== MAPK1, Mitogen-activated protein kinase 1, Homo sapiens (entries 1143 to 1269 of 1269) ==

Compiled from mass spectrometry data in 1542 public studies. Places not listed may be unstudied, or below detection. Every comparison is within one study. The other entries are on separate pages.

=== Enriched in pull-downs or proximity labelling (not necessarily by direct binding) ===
- XO44 probe vs DMSO without probe, in streptavidin pull-downs from human MV4-11 cells: 5-fold (n=2)
- XO44 probe vs no-probe vehicle, in XO44 probe pull-downs from human MV4-11 cells: 6.3-fold (n=2)
- XO44 probe vs no probe, in XO44 probe pull-downs from human MV4-11 cells: 13-fold (n=2)
- 1 µM XO44 probe vs no probe (DMSO only), in XO44 probe pull-downs from human MV4-11 cells: 13-fold (n=2)
- XO44 probe vs DMSO without probe, in streptavidin pull-downs from human RPE1 cells: 2.2-fold (n=2)
- HA-FLAG-CCNF pull-down vs HA-FLAG-TBC1D7 pull-down, in anti-HA pull-downs from human SH-SY5Y cells stably expressing HA-FLAG-tagged proteins: 14-fold (n=3)
- GFP-ZNF384 pull-down vs GFP-NLS alone, in anti-GFP pull-downs from human U2OS Flp-In/T-Rex cells expressing GFP-tagged proteins: 4.9-fold (n=3)
- MCL1 pull-down vs control IgG, in control siRNA cells, in immunoprecipitates from human U2OS cells: 2.2-fold (n=3)
- surface-biotinylated capture vs control capture, hypoxia, in streptavidin pull-downs from human U87MG glioma cells: 3.6-fold (n=3)

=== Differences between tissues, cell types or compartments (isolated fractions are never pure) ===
- embryonal carcinoma cells vs foreskin fibroblasts, in Homo sapiens: 2.3-fold lower (n=3)
- density fraction 8 vs fraction 1, in extracellular vesicles isolated by density gradient from postmortem brain tissue of individuals with Alzheimer's disease: 1.8-fold lower (n=5)
- immune-enriched vs tumor-enriched cellular neighborhood, in archival FFPE triple-negative breast cancer tissue, laser-microdissected cellular neighborhoods: 1.6-fold higher (n=4)
- nucleus vs cytosol, resting cells, in Homo sapiens CD4+ T cells: 4.4-fold lower (n=3)
- membrane/organelle fraction vs cytosol, resting cells, in Homo sapiens CD4+ T cells: 3.1-fold lower (n=3)
- isolated cerebral vessels vs bulk cortical tissue, in cortical brain tissue of healthy adult humans: 3.1-fold lower (n=4)
- nucleus vs cytoplasm in mock-infected cells, in Homo sapiens cultured cells: 3.6-fold lower (n=4)
- embryonic stem cells vs foreskin fibroblasts, in Homo sapiens: 2.5-fold lower (n=3)
- epithelium overlying fibroblastic foci vs IPF alveoli, in laser-capture microdissected formalin-fixed lung tissue from humans: 1.5-fold lower (n=11)
- fibroblasts vs iPSCs, in Homo sapiens: 2.4-fold higher (n=3)
- foreskin fibroblasts vs H9 embryonic stem cells, in Homo sapiens: 1.9-fold higher (n=3)
- foreskin fibroblasts vs HS980 embryonic stem cells, in Homo sapiens: 1.8-fold higher (n=3)
- nuclear vs cytoplasmic fraction, mock-infected, in Homo sapiens foreskin fibroblasts: 5.8-fold lower (n=3)
- nuclear fraction vs cytoplasmic fraction, in Homo sapiens HEK293F cells: 2-fold lower (n=4)
- hepatic stellate cells vs hepatocytes, in Homo sapiens: 8.3-fold higher (n=3)
- HepG2 cells vs PH5CH hepatocytes, in Homo sapiens: 2.6-fold higher (n=3)
- HLE cells vs PH5CH hepatocytes, in Homo sapiens: 1.7-fold higher (n=3)
- Huh-7 Lunet hepatoma cells vs HEK293 cells, in Homo sapiens: 2.6-fold higher (n=4)
- HUVECs vs iPSCs, in Homo sapiens: 3.3-fold higher (n=3)
- hiPS cells vs HEK293 cells, both carrying inducible KRAB-dCas9, in Homo sapiens: 2.1-fold lower (n=3)
- KURAMOCHI vs OVSAHO cells, in Homo sapiens: 2-fold higher (n=6)
- CD44-negative GLAST-negative oligodendrocyte-like cells vs CD44-positive GLAST-positive astrocyte-like cells, in sorted cells of the IDH1-mutant astrocytoma-derived line LGG275 after growth factor withdrawal: 1.8-fold lower (n=3)
- liver sinusoidal endothelial cells vs hepatocytes, in Homo sapiens: 13-fold higher (n=3)
- nucleus vs cytosol, in human neural stem cells: 1.6-fold lower (n=4)
- hSYN1::dTomato+ neurons vs SOX2::EGFP+ progenitors at day 90, in Homo sapiens: 1.4-fold lower (n=3)
- large EVs vs small EVs, both from non-demented controls, in Homo sapiens prefrontal cortex: 10-fold higher (n=3, technical repeats)
- RKO cells vs iPSCs, in Homo sapiens: 1.8-fold higher (n=3)
- SCC-25 cells vs HSC-6 cells, in Homo sapiens: 2.2-fold lower (n=3)
- extracellular vesicles vs whole cell lysate, in Homo sapiens trophectoderm stem cells: 2.4-fold higher (n=6)

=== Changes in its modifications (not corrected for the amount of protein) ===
- T181 phosphorylation (P28482): 10% serum (10 min) vs untreated, in human cardiac myocytes (HCM) in culture: 4-fold higher (n=4)
- T185 phosphorylation (P28482): 30 min anti-IgM stimulation vs unstimulated, both with DMSO solvent, in human BL-2 Burkitt lymphoma cells: 1.7-fold higher (n=2)
- T185 phosphorylation (P28482): CRP-XL (10 µg/ml, 5 min) vs resting, in washed blood platelets from healthy adult volunteers: 8-fold higher (n=5)
- T185 phosphorylation (P28482): FGF7 (8 min) vs untreated, in human BT20 breast cancer cells: 10-fold higher (n=2)
- T185 phosphorylation (P28482): 10% serum (10 min) vs untreated, in human BT-474 cells: 8.5-fold higher (n=4)
- T185 phosphorylation (P28482): 10% serum (10 min) vs untreated, in human cardiac myocytes (HCM) in culture: 3.1-fold higher (n=4)
- T185 phosphorylation (P28482): bFGF (50 ng/ml, 5 min) vs PBS, both with DMSO pretreatment, in human D425 medulloblastoma cells: 3.2-fold higher (n=3)
- T185 phosphorylation (P28482): bFGF (50 ng/ml, 5 min) vs PBS, both with C7 pretreatment, in human D425 medulloblastoma cells: 2-fold higher (n=2)
- T185 phosphorylation (P28482): bFGF (50 ng/ml, 5 min) vs PBS, both with Prostetin pretreatment, in human D425 medulloblastoma cells: 3.7-fold higher (n=3)
- T185 phosphorylation (P28482): Humanin (200 nM, 12 h) vs untreated, in patient-derived glioblastoma stem-like cells grown in culture: 2.2-fold lower (n=3)
- T185 phosphorylation (P28482): 10% serum (10 min) vs untreated, in human HaCaT cells: 110-fold higher (n=4)
- T185 phosphorylation (P28482): imatinib vs untreated in K562, in human K562 chronic myeloid leukemia cells and their imatinib-resistant derivative ImR: 5.9-fold lower (n=4)
- T185 phosphorylation (P28482): long-term estrogen-deprived (LTED) vs parental, both serum-starved and unstimulated, in human MCF7 breast cancer cells: 7.1-fold higher (n=3)
- T185 phosphorylation (P28482): EGF 5 nM (10 min) vs unstimulated in parental cells, in human MCF7 breast cancer cells: 27-fold higher (n=3)
- T185 phosphorylation (P28482): EGF 5 nM (10 min) vs unstimulated in LTED cells, in human MCF7 breast cancer cells: 20-fold higher (n=3)
- T185 phosphorylation (P28482): EGF 5 nM (10 min) vs unstimulated in TAMR cells, in human MCF7 breast cancer cells: 33-fold higher (n=3)
- T185 phosphorylation (P28482): 10% serum (10 min) vs untreated, in human ML-1 cells: 12-fold higher (n=4)
- T185 phosphorylation (P28482): cisplatin for 24 h vs untreated, V5-CT45 cells, in human OVCAR5 ovarian cancer cells: 2.1-fold higher (n=4)
- T185 phosphorylation (P28482): brigatinib (2.5 µM, 1 h) vs untreated, in human OVCAR-8 ovarian cancer cells: 1.8-fold lower (n=3)
- T185 phosphorylation (P28482): USP7 inhibitor (2 h) vs untreated, in human retinal pigment epithelial cells: 1.4-fold higher (n=3)
- T185 phosphorylation (P28482): okadaic acid vs untreated, in human retinal pigment epithelial cells: 2.2-fold higher (n=3)
- T185 phosphorylation (P28482): 2 µM rosiglitazone vs solvent control, in differentiated human SGBS adipocytes at day 12: 2-fold lower (n=4)
- T185 phosphorylation (P28482): SCF (8 min) vs untreated, in human skin-derived mast cells cultured from skin: quantified only in SCF 8 min (n=3)
- T185 phosphorylation (P28482): SCF (30 min) vs untreated, in human skin-derived mast cells cultured from skin: quantified only in SCF 30 min (n=3)
- T185 phosphorylation (P28482): SCF (8 min) vs untreated, in human skin-derived mast cells cultured from foreskin tissue: quantified only in SCF 8 min (n=3)
- T185 phosphorylation (P28482): SCF (30 min) vs untreated, in human skin-derived mast cells cultured from foreskin tissue: quantified only in SCF 30 min (n=3)
- T185 phosphorylation (P28482): LB-100 (4 µM, 12 h) vs untreated, in human SW-480 colorectal adenocarcinoma cells: 1.9-fold higher (n=4)
- T185 phosphorylation (P28482): regorafenib, selumetinib, vemurafenib and GDC-0994 combination vs vehicle, in human SW620 colorectal carcinoma cells: 4.2-fold lower (n=2)
- T185 phosphorylation (P28482): 10 µM L41 (72 h) vs untreated, in human U251 glioblastoma cells: 1.8-fold higher (n=4)
- T185 phosphorylation (P28482): 1 µM ALGERNON (72 h) vs untreated, in human U251 glioblastoma cells: 3.3-fold higher (n=4)
- T185 phosphorylation (P28482): 100 nM trametinib (2 h) vs DMSO, in human WM239a melanoma cells stably transfected with empty vector: 12-fold lower (n=4)
- T185 and/or Y187 phosphorylation (P28482): doxycycline-induced KRAS G12D vs vehicle, in human iPSC-derived alveolar epithelial type 2 cells carrying doxycycline-inducible KRAS G12D: 2.1-fold higher (n=4)
- T190 phosphorylation (P28482): Humanin (200 nM, 12 h) vs untreated, in patient-derived glioblastoma stem-like cells grown in culture: 2.4-fold lower (n=3)
- T190 phosphorylation (P28482): 10% serum (10 min) vs untreated, in human HaCaT cells: 30-fold higher (n=4)
- T190 phosphorylation (P28482): long-term estrogen-deprived (LTED) vs parental, both serum-starved and unstimulated, in human MCF7 breast cancer cells: 7.1-fold higher (n=3)
- T190 phosphorylation (P28482): EGF 5 nM (10 min) vs unstimulated in parental cells, in human MCF7 breast cancer cells: 27-fold higher (n=3)
- T190 phosphorylation (P28482): EGF 5 nM (10 min) vs unstimulated in LTED cells, in human MCF7 breast cancer cells: 20-fold higher (n=3)
- T190 phosphorylation (P28482): EGF 5 nM (10 min) vs unstimulated in TAMR cells, in human MCF7 breast cancer cells: 33-fold higher (n=3)
- T190 phosphorylation (P28482): 10% serum (10 min) vs untreated, in human ML-1 cells: 290-fold higher (n=4)
- T190 phosphorylation (P28482): 2 µM rosiglitazone vs solvent control, in differentiated human SGBS adipocytes at day 12: 1.8-fold lower (n=4)
- Y187 phosphorylation (P28482): 30 min anti-IgM stimulation vs unstimulated, both with DMSO solvent, in human BL-2 Burkitt lymphoma cells: 1.5-fold higher (n=2)
- Y187 phosphotyrosine (P28482): CRP-XL (10 µg/ml, 5 min) vs resting, in washed blood platelets from healthy adult volunteers: 4.3-fold higher (n=5)
- Y187 phosphorylation (P28482): FGF7 (8 min) vs untreated, in human BT20 breast cancer cells: 5.3-fold higher (n=2)
- Y187 phosphorylation (P28482): 10% serum (10 min) vs untreated, in human BT-474 cells: 2.3-fold higher (n=4)
- Y187 phosphorylation (P28482): bFGF (50 ng/ml, 5 min) vs PBS, both with DMSO pretreatment, in human D425 medulloblastoma cells: 5.1-fold higher (n=3)
- Y187 phosphorylation (P28482): bFGF (50 ng/ml, 5 min) vs PBS, both with C7 pretreatment, in human D425 medulloblastoma cells: 4-fold higher (n=2)
- Y187 phosphorylation (P28482): bFGF (50 ng/ml, 5 min) vs PBS, both with Prostetin pretreatment, in human D425 medulloblastoma cells: 6.8-fold higher (n=3)
- Y187 phosphorylation (P28482): 10% serum (10 min) vs untreated, in human DLD-1 cells: 4-fold higher (n=4)
- Y187 tyrosine phosphorylation (P28482): CSK inhibitor (15 min) vs DMSO, in human DOHH2 B-cell lymphoma cells: 2.5-fold higher (n=3)
- Y187 phosphorylation (P28482): osimertinib-resistant AZR3 vs sensitive parental, both DMSO-treated, in human H1975 lung adenocarcinoma cells: 11-fold lower (n=3)
- Y187 phosphorylation (P28482): osimertinib-resistant AZR4 vs sensitive parental, both DMSO-treated, in human H1975 lung adenocarcinoma cells: 24-fold lower (n=3)
- Y187 phosphorylation (P28482): MRTX1257 (24 h) vs DMSO, in human NCI-H358 lung cancer cells: 1.6-fold lower (n=4)
- Y187 phosphorylation (P28482): 10% serum (10 min) vs untreated, in human HaCaT cells: 6-fold higher (n=4)
- Y187 tyrosine phosphorylation (P28482): CSK inhibitor (15 min) vs DMSO, in human HBL1 B-cell lymphoma cells: 1.7-fold lower (n=3)
- Y187 tyrosine phosphorylation (P28482): CSK inhibitor (120 min) vs DMSO, in human HBL1 B-cell lymphoma cells: 3.3-fold lower (n=3)
- Y187 phosphorylation (P28482): 14H SGK inhibitor vs DMSO, both with IGF1, in human HEK293 cells: 1.6-fold higher (n=3)
- Y187 phosphorylation (P28482): 10% serum (10 min) vs untreated, in human HepG2 cells: 3.2-fold higher (n=4)
- Y187 phosphorylation (P28482): imatinib vs untreated in K562, in human K562 chronic myeloid leukemia cells and their imatinib-resistant derivative ImR: 3.8-fold lower (n=4)
- Y187 phosphorylation (P28482): EGF 5 nM (10 min) vs unstimulated in TAMR cells, in human MCF7 breast cancer cells: 4.5-fold higher (n=3)
- Y187 phosphorylation (P28482): 10% serum (10 min) vs untreated, in human MIA PaCa-2 cells: 1.8-fold higher (n=4)
- Y187 phosphorylation (P28482): 10% serum (10 min) vs untreated, in human ML-1 cells: 1.5-fold higher (n=4)
- Y187 phosphotyrosine (pY-IP enriched phosphorylation) (P28482): 100 nM midostaurin vs vehicle, in human MV4-11 leukemia cells: 7.7-fold lower (n=2)
- Y187 phosphotyrosine (pY-IP enriched phosphorylation) (P28482): 10000 nM midostaurin vs vehicle, in human MV4-11 leukemia cells: 8.9-fold lower (n=2)
- Y187 phosphorylation (P28482): cisplatin for 24 h vs untreated, V5-CT45 cells, in human OVCAR5 ovarian cancer cells: 2-fold higher (n=4)
- Y187 phosphorylation (P28482): brigatinib (2.5 µM, 1 h) vs untreated, in human OVCAR-8 ovarian cancer cells: 1.9-fold lower (n=3)
- Y187 phosphorylation (P28482): clustered ephrin-A1-Fc (20 min) vs Fc control, in human PC-3 prostate cancer cells, serum-starved overnight: 3.3-fold lower (n=4)
- Y187 phosphorylation (P28482): USP7 inhibitor (2 h) vs untreated, in human retinal pigment epithelial cells: 1.5-fold higher (n=3)
- Y187 phosphorylation (P28482): okadaic acid vs untreated, in human retinal pigment epithelial cells: 1.8-fold higher (n=3)
- Y187 phosphorylation (P28482): DYRK1B-SFB overexpression (doxycycline, 36 h) vs DYRK1B control line, in human RPE1 epithelial cells: 1.7-fold higher (n=2)
- Y187 phosphorylation (P28482): 2 µM rosiglitazone vs solvent control, in differentiated human SGBS adipocytes at day 12: 2-fold lower (n=4)
- Y187 phosphorylation (P28482): NGF for 10 min vs unstimulated, in human SH-SY5Y neuroblastoma cells stably expressing TrkA: 4-fold higher (n=3)
- Y187 phosphorylation (P28482): insulin (10 nM, 15 min) vs unstimulated, in human SH-SY5Y neuroblastoma cells, serum-starved for 4 h: 2.1-fold higher (n=5)
- Y187 phosphorylation (P28482): IGF-1 (10 nM, 15 min) vs unstimulated, in human SH-SY5Y neuroblastoma cells, serum-starved for 4 h: 2.4-fold higher (n=6)
- Y187 phosphorylation (P28482): 1Ins analog (10 nM, 15 min) vs unstimulated, in human SH-SY5Y neuroblastoma cells, serum-starved for 4 h: 2.7-fold higher (n=6)
- Y187 phosphorylation (P28482): SCF (8 min) vs untreated, in human skin-derived mast cells cultured from skin: quantified only in SCF 8 min (n=3)
- Y187 phosphorylation (P28482): SCF (30 min) vs untreated, in human skin-derived mast cells cultured from skin: quantified only in SCF 30 min (n=3)
- Y187 phosphorylation (P28482): SCF (8 min) vs untreated, in human skin-derived mast cells cultured from foreskin tissue: quantified only in SCF 8 min (n=3)
- Y187 phosphorylation (P28482): SCF (30 min) vs untreated, in human skin-derived mast cells cultured from foreskin tissue: quantified only in SCF 30 min (n=3)
- Y187 phosphorylation (P28482): LB-100 (4 µM, 12 h) vs untreated, in human SW-480 colorectal adenocarcinoma cells: 2-fold higher (n=4)
- Y187 phosphorylation (P28482): regorafenib, selumetinib, vemurafenib and GDC-0994 combination vs vehicle, in human SW620 colorectal carcinoma cells: 3.4-fold lower (n=2)
- Y187 phosphorylation (P28482): MRTX1257 (24 h) vs DMSO, in human SW837 colorectal cancer cells: 1.4-fold lower (n=4)
- Y187 phosphorylation (P28482): MRTX1257 (72 h) vs DMSO, in human SW837 colorectal cancer cells: 1.6-fold lower (n=4)
- Y187 tyrosine phosphorylation (P28482): 3-IB-PP1 (15 min) vs DMSO, in human TMD8 B-cell lymphoma cells expressing analog-sensitive CSK-T266G: 2.3-fold lower (n=2)
- Y187 tyrosine phosphorylation (P28482): CSK inhibitor (120 min) vs DMSO, in human TMD8 B-cell lymphoma cells: 2-fold lower (n=3)
- Y187 phosphorylation (P28482): 1 µM ALGERNON (72 h) vs untreated, in human U251 glioblastoma cells: 2.7-fold higher (n=4)
- Y187 phosphorylation (P28482): trametinib (1 µM, 2 h) vs DMSO, in human WM239a melanoma cells stably expressing BRAF V600E: 14-fold lower (n=4)
- Y187 phosphorylation (P28482): 100 nM trametinib (2 h) vs DMSO, in human WM239a melanoma cells stably transfected with empty vector: 22-fold lower (n=4)
- Y187 phosphotyrosine (P28482): ETC-159 (56 h) vs vehicle, in orthotopic xenograft tumours of human HPAF-II pancreatic cancer cells in NSG mice: 2.4-fold higher (n=5)
- Y25 and/or Y30 and/or Y36 phosphorylation (P28482): DYRK1B-SFB overexpression (doxycycline, 36 h) vs DYRK1B control line, in human RPE1 epithelial cells: 2.1-fold higher (n=2)